Title: Mus musculus U4/U6 small nuclear ribonucleoprotein Prp31 (Prpf31) (entries 1 to 170 of 340)

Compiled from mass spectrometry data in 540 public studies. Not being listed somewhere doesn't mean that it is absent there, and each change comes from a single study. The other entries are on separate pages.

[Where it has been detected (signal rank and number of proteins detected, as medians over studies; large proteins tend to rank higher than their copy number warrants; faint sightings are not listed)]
  MIN6 cells; rank 260 of 8300 (1 study)
  activated B cells; rank 570 of 7800 (2 studies, 530 to 600)
  B cells; rank 560 of 6000 (3 studies, 510 to 860)
  IMG microglial cells; rank 740 of 7700 (2 studies, 670 to 820)
  blood progenitor cells; rank 810 of 8300 (1 study)
  BMA3.1A7 cells; rank 670 of 5500 (1 study)
  hepatoma cells; rank 860 of 8600 (1 study)
  LLC cells; rank 750 of 5500 (1 study)
  lymph node T cells; rank 870 of 7000 (1 study)
  nucleus pulposus; rank 680 of 4300 (1 study)
  inhibitory forebrain neurons; rank 660 of 3800 (1 study)
  intestinal crypts; rank 720 of 4100 (1 study)
  spleen B cells; rank 870 of 5900 (2 studies, 840 to 900)
  neural stem cells; rank 730 of 4000 (3 studies, 500 to 1100)
  B16-F10 cells; rank 1000 of 7400 (1 study)
  naive CD8+ T cells; rank 810 of 4700 (2 studies, 680 to 940)
  head; rank 900 of 5800 (1 study)
  embryonic cerebral cortex; rank 940 of 6200 (2 studies, 530 to 1300)
  retinal progenitor cells; rank 860 of 4700 (1 study)
  induced regulatory T cells; rank 770 of 3800 (1 study)
  CD8+ T cells; rank 1000 of 6500 (15 studies, middle half 830 to 1100)
  embryo; rank 960 of 5700 (1 study)
  neocortex; rank 920 of 5100 (1 study)
  CD4+ T cells; rank 1000 of 6100 (9 studies, middle half 880 to 1100)
  Th17 cells; rank 880 of 4600 (2 studies, 770 to 1000)
  embryo head; rank 1100 of 7400 (1 study)
  forebrain excitatory neurons; rank 900 of 4700 (1 study)
  thymus; rank 1200 of 7800 (3 studies, 1000 to 1300)
  spinal cord stem cell cultures; rank 940 of 4900 (1 study)
  MH22a cells; rank 1100 of 6300 (1 study)
  muscle stem cells; rank 1000 of 5900 (2 studies, 820 to 1300)
  kidney medullary cells; rank 880 of 4200 (1 study)
  rod photoreceptors; rank 440 of 1100 (1 study)
  activated splenocytes; rank 970 of 5000 (1 study)
  bone marrow pro/pre-B cells; rank 890 of 4200 (1 study)
  hematopoietic progenitor cells; rank 1100 of 6600 (1 study)
  cortical neurons (Mus musculus with West Nile virus); rank 970 of 4800 (1 study)
  T cells; rank 1000 of 5100 (4 studies, 810 to 1100)
  KP-1 cells; rank 850 of 3600 (1 study)
  marginal zone B cells; rank 990 of 4900 (1 study)
  gastruloids; rank 1000 of 5000 (1 study)
  splenic marginal zone B cells; rank 990 of 4900 (1 study)
  spermatogonia; rank 1100 of 5900 (2 studies, 630 to 1600)
  immortalized bone marrow-derived macrophages; rank 960 of 4400 (5 studies, 810 to 1800)
  LM3 cells; rank 1100 of 5800 (1 study)
  preCFU-E bone marrow progenitors; rank 970 of 4400 (1 study)
  B16 cells; rank 1100 of 5600 (1 study)
  cytotoxic T cells; rank 1200 of 6600 (5 studies, 1100 to 1200)
  Y1 cells; rank 860 of 3400 (1 study)
  hematopoietic stem cells; rank 1100 of 5100 (2 studies, 950 to 1200)
  pelvis; rank 1200 of 6100 (1 study)
  Ba/F3 cells; rank 1100 of 4900 (3 studies, 810 to 1300)
  Hoxb8 progenitor cells; rank 1000 of 4800 (1 study)
  pancreatic epithelial cells; rank 1100 of 5400 (1 study)
  LSK hematopoietic stem and progenitor cells; rank 600 of 1500 (1 study)
  preMegE bone marrow progenitors; rank 1000 of 4200 (1 study)
  femur; rank 1200 of 6200 (1 study)
  primary neurons; rank 1500 of 9200 (1 study)
  RAW264.7 cells; rank 1100 of 4900 (5 studies, 970 to 1300)
  KPK cells; rank 950 of 3700 (1 study)
  J774A.1 cells; rank 1200 of 5900 (1 study)
  Th2 cells; rank 1400 of 7200 (2 studies, 1200 to 1600)
  immortalized macrophages; rank 960 of 3400 (2 studies, 890 to 1000)
  colon epithelium (Mus musculus with Citrobacter rodentium); rank 1300 of 6300 (1 study)
  naive CD4+ T cells; rank 980 of 3500 (4 studies, 790 to 2200)
  pluripotent stem cells; rank 1400 of 7000 (1 study)
  anterior presomitic mesoderm; rank 1500 of 7500 (1 study)
  ovary; rank 1400 of 6900 (2 studies, 1300 to 1500)
  AML cells; rank 1300 of 5600 (1 study)
  embryonic stem cells; rank 1200 of 5000 (25 studies, middle half 1000 to 1400)
  primary myoblasts; rank 1300 of 5000 (2 studies, 1200 to 1400)
  neuroblastoma tumor; rank 1600 of 8200 (2 studies, 1200 to 2000)
  neural progenitor cells; rank 1200 of 4600 (2 studies, 990 to 1400)
  fibroblasts; rank 1400 of 6400 (2 studies, 1200 to 1600)
  somites; rank 1600 of 7500 (1 study)
  spinal cord macrophages; rank 1700 of 8400 (1 study)
  posterior presomitic mesoderm; rank 1600 of 7400 (1 study)
  activated T cells; rank 880 of 2300 (1 study)
  liver endothelial cells; rank 1200 of 4100 (1 study)
  mIMCD-3 cells; rank 1300 of 5100 (2 studies, 1100 to 1500)
  forearm bone; rank 1500 of 6400 (1 study)
  spleen; rank 1500 of 6300 (12 studies, middle half 1300 to 1800)
  intestinal organoids; rank 1300 of 4600 (3 studies, 1100 to 1600)
  T-cell blasts; rank 1200 of 4100 (1 study)
  orthotopic ovarian tumor; rank 580 of 930 (1 study)
  pancreatic cancer organoids; rank 1400 of 5100 (1 study)
  CLU177 cells; rank 1200 of 4100 (1 study)
  spermatocytes; rank 1600 of 7000 (1 study)
  neural retina; rank 1500 of 6200 (2 studies, 1200 to 1800)
  ML-1 cells; rank 1600 of 7000 (1 study)
  small cell lung cancer cells; rank 1500 of 5700 (1 study)
  MutuDC cells; rank 1600 of 6400 (1 study)
  lineage-negative bone marrow cells; rank 1300 of 4000 (1 study)
  spleen T cells; rank 1100 of 3300 (1 study)
  blastocyst; rank 1300 of 4400 (3 studies, 1200 to 1400)
  pre-B cells; rank 1100 of 3000 (2 studies)
  muscle satellite cells; rank 1100 of 2700 (1 study)
  Hoxb8-FL cells; rank 1000 of 2600 (1 study)
  kidney glomerulus; rank 1900 of 8800 (1 study)
  γδT17 cells; rank 1600 of 6100 (1 study)
  macrophages; rank 1500 of 5500 (2 studies, 1400 to 1600)
  retina; rank 1400 of 4500 (10 studies, middle half 1100 to 1700)
  microglia; rank 1500 of 5600 (10 studies, middle half 1100 to 2000)
  spinal cord neural stem cells; rank 1500 of 5400 (1 study)
  BV-2 cells; rank 1600 of 6200 (3 studies, 1400 to 2300)
  CT26 cells; rank 960 of 2100 (1 study)
  iKras PDAC cells; rank 1500 of 5100 (1 study)
  mammary tumor cells; rank 1100 of 2800 (2 studies, 980 to 1200)
  bone marrow inflammatory monocytes; rank 1700 of 6700 (1 study)
  natural killer cells; rank 1400 of 4600 (2 studies, 1400 to 1500)
  activated CD4+ T cells; rank 1500 of 4600 (2 studies, 1300 to 1600)
  RAW264.7 cells (Mus musculus with Streptococcus suis); rank 1100 of 2800 (1 study)
  liver sinusoidal endothelial cells; rank 1800 of 6500 (1 study)
  embryonic fibroblasts; rank 1700 of 5900 (22 studies, middle half 1500 to 1900)
  leukemia stem cells; rank 1700 of 6100 (2 studies, 900 to 2500)
  MEF cells; rank 1600 of 5100 (1 study)
  bone marrow monocytes; rank 1400 of 4100 (1 study)
  cortical projection neurons; rank 850 of 1400 (1 study)
  tail tendon; rank 1100 of 2300 (1 study)
  lung fibroblasts; rank 1900 of 7100 (1 study)
  glomeruli; rank 2300 of 9700 (1 study)
  cerebral microvessels; rank 1100 of 2300 (1 study)
  NCU10K cells; rank 1400 of 3600 (1 study)
  N9 microglia; rank 1900 of 6300 (1 study)
  NIH-3T3 cells; rank 1700 of 4900 (7 studies, 1200 to 2600)
  olfactory bulb; rank 1700 of 5200 (2 studies)
  testis; rank 2000 of 7200 (5 studies, 1600 to 2900)
  gastric epithelial cells; rank 1600 of 4400 (1 study)
  bEnd.3 cells; rank 1700 of 5300 (2 studies, 1600 to 1900)
  blood basophils; rank 1500 of 3700 (1 study)
  Neuro-2a cells; rank 2000 of 6900 (3 studies, 1500 to 2300)
  cortical thymic epithelial cells; rank 1300 of 2900 (1 study)
  mini-oocytes; rank 1900 of 6000 (1 study)
  bone marrow; rank 1900 of 6200 (3 studies, 1700 to 2000)
  osteoclasts; rank 1400 of 3400 (1 study)
  tenocytes; rank 2000 of 6200 (1 study)
  C2C12 myotubes; rank 1800 of 5400 (2 studies, 1600 to 2000)
  pancreatic cancer cells; rank 2100 of 7100 (1 study)
  NSC-34 cells; rank 2000 of 6300 (1 study)
  Hoxb8-derived macrophages; rank 1800 of 5100 (2 studies, 1600 to 2000)
  forebrain; rank 2200 of 7600 (1 study)
  cortical cultures; rank 1600 of 4200 (1 study)
  round spermatids; rank 2000 of 6100 (2 studies, 1800 to 2100)
  splenic CD4+ T cells; rank 1000 of 1700 (1 study)
  bone marrow-derived dendritic cells; rank 1400 of 3200 (1 study)
  lung tumor; rank 1800 of 5000 (2 studies, 1300 to 2300)
  bone marrow-derived macrophages; rank 1900 of 5600 (10 studies, middle half 1800 to 2300)
  cortical cultures (Mus musculus with Human alphaherpesvirus 1); rank 1700 of 4100 (1 study)
  podocytes; rank 1900 of 5500 (2 studies, 1800 to 2100)
  C2C12 cells; rank 2100 of 6100 (2 studies, 1600 to 2500)
  calvaria; rank 1800 of 4600 (1 study)
  colon epithelial cells; rank 1800 of 4700 (5 studies, 1300 to 2900)
  Pfa1 cells; rank 1700 of 4100 (1 study)
  stomach; rank 2400 of 7700 (3 studies, 2200 to 2900)
  cortical neurons; rank 2000 of 5800 (6 studies, 590 to 2500)
  Hoxb8-derived neutrophils; rank 1700 of 3900 (1 study)
  cardiac outflow tract; rank 2100 of 6200 (1 study)
  GT1-7 cells; rank 1800 of 4200 (1 study)
  dorsal root ganglion macrophages; rank 1200 of 1900 (1 study)
  Paneth cells (Mus musculus with Salmonella enterica); rank 1900 of 4600 (1 study)
  colon; rank 2200 of 6100 (6 studies, 1400 to 3200)
  cancer-associated fibroblasts; rank 2100 of 5500 (1 study)
  preosteoclasts; rank 2100 of 5600 (1 study)
  Paneth cells; rank 1900 of 4600 (1 study)
  cerebellum; rank 2300 of 6300 (6 studies, 1600 to 2900)
  paw skin; rank 2400 of 6900 (2 studies, 2100 to 2800)
  granulosa cells; rank 1700 of 3200 (1 study)
  lung adenocarcinoma cells; rank 2200 of 5500 (1 study)
  midbrain; rank 2100 of 5100 (1 study)
  pancreas; rank 2500 of 7400 (2 studies, 2300 to 2800)